== SFXN3 (Sidoreflexin), Sus scrofa [I3LTQ6] ==

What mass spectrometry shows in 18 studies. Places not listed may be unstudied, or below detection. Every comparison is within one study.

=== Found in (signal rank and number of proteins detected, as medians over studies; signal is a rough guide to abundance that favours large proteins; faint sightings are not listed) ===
• glomerulus; no. 220 of 1400 (1 study)
• caudate nucleus; no. 770 of 5100 (1 study)
• pancreas; no. 970 of 6500 (2 studies, 880 to 1100)
• cerebral cortex; no. 960 of 4600 (1 study)
• lung; no. 970 of 4200 (2 studies, 840 to 1100)
• lung; no. 1000 of 4600 (1 study)
• anterior pituitary cells; no. 1400 of 6400 (1 study)
• artery; no. 790 of 2100 (1 study)
• airway leukocytes; no. 870 of 2400 (1 study)
• breast; no. 850 of 2200 (1 study)
• lung lower lobe; no. 1100 of 3200 (1 study)
• lung upper lobe; no. 1100 of 2900 (1 study)
• granulosa cells; no. 1500 of 3700 (2 studies, 1000 to 2100)
• pancreatic ductal organoids; no. 2400 of 8300 (1 study)
• endometrium; no. 2300 of 5100 (1 study)
• cecum; no. 2100 of 3500 (1 study)
• longissimus dorsi muscle; no. 2800 of 5100 (1 study)
• left atrium; no. 2900 of 5200 (1 study)
• right atrium; no. 2900 of 5200 (1 study)
• right ventricle; no. 3300 of 5000 (1 study)

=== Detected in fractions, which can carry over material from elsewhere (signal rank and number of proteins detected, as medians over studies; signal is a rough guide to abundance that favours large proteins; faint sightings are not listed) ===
• gastric parietal cells, stimulation-associated vesicles; no. 480 of 2400 (1 study)
• gastric parietal cells, tubulovesicles; no. 490 of 2400 (1 study)

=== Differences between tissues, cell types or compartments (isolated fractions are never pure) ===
• jejunum vs proximal colon [gastrointestinal mucus of adult pig]: 1.3× lower (n=3)